**Gsdma Gasdermin-A in Mus musculus [Q9EST1]**

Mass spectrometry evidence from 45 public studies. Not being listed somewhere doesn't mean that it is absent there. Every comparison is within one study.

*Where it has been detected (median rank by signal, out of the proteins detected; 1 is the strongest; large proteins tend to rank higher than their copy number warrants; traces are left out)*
• prostate: no. 220 of 3100 (2 studies, 120 to 330)
• saliva: no. 240 of 2700 (1 study)
• paw skin: no. 390 of 6900 (2 studies, 340 to 450)
• forepaw: no. 400 of 3500 (1 study)
• IMG microglial cells: no. 700 of 8300 (1 study)
• intestinal smooth muscle: no. 270 of 960 (1 study)
• intestinal villus: no. 340 of 1000 (1 study)
• rod photoreceptors: no. 350 of 1100 (1 study)
• skin: no. 660 of 2600 (4 studies, 420 to 1000)
• skeletal muscle endothelial cells: no. 390 of 810 (1 study)
• back skin: no. 980 of 3600 (1 study)
• intestinal crypt (Paneth cell-enriched): no. 550 of 1000 (1 study)
• cecal submucosal edema: no. 800 of 2100 (1 study)
• heart endothelial cells: no. 510 of 820 (1 study)
• tail tendon: no. 960 of 2300 (1 study)
• pancreatic islets: no. 1900 of 7000 (2 studies, 850 to 2900)
• stomach: no. 2000 of 8000 (2 studies, 800 to 3200)
• MIN6 cells: no. 2000 of 5600 (2 studies, 980 to 3000)
• astrocytes: no. 2200 of 6100 (1 study)
• oocytes: no. 1500 of 2600 (2 studies, 1100 to 1800)
• colon: no. 3400 of 9400 (2 studies, 1700 to 5200)
• morula: no. 2400 of 4300 (2 studies, 1500 to 3300)
• MII oocytes: no. 3000 of 5200 (2 studies, 2500 to 3500)
• soleus muscle: no. 3000 of 4800 (1 study)
• microglia: no. 3800 of 7400 (3 studies, 1500 to 4400)
• Hepa 1-6 cells: no. 4000 of 7800 (1 study)
• brain endothelial cells: no. 3900 of 7200 (1 study)
• peritoneal macrophages: no. 4100 of 6800 (1 study)
• colon epithelial cells: no. 4900 of 7700 (1 study)
• primary neurons: no. 6400 of 9200 (1 study)

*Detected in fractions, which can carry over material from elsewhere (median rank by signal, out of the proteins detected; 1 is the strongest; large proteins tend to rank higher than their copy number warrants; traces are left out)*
• striatum synaptosomes, synaptosomes: no. 600 of 2500 (1 study)

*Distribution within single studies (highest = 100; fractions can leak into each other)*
• paw skin 100

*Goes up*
• Foxn1 overexpression vs GFP control, both in normoxia [cultured mouse keratinocytes co-cultured with dermal fibroblasts]: 1.5-fold
• postnatal day 5 vs day 2 [oocytes isolated from mouse ovaries]: 6.9-fold (n=6)
• postnatal day 10 vs day 5 [oocytes isolated from mouse ovaries]: 4.6-fold (n=6)

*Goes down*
• low-quality vs standard-quality feeder layer, medium at 6 h [conditioned medium of lethally irradiated mouse 3T3-J2 fibroblast feeder cells]: 4.9-fold (n=3)
• anti-IgM (40 h) vs naive [B cells purified from lymph nodes of adult C57BL/6 mice]: quantified only in naive (n=3)
• cycloheximide (12 h) vs untreated (12 h) [cultured early preimplantation embryos of mice]: quantified only in Control 12 h (n=2)
• bleomycin (21 days) vs PBS, in wild type [lung of adult C57BL/6J mice]: 1.5-fold (n=3)
• hormone pellet (8 weeks) vs untreated [prostate tissue of mice]: 2.2-fold (n=7)

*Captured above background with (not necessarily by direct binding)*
• anti-α5 IP vs anti-Gria2/3 control IP [immunoprecipitates from mouse hippocampus extract]: 2-fold (n=4)

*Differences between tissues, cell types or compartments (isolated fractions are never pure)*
• cTECs vs mTECs [Mus musculus]: 1.8-fold lower (n=3)
• crypt region (Paneth cell-enriched) vs smooth muscle [laser-capture microdissected regions of mouse small intestine]: 2.3-fold lower (n=3)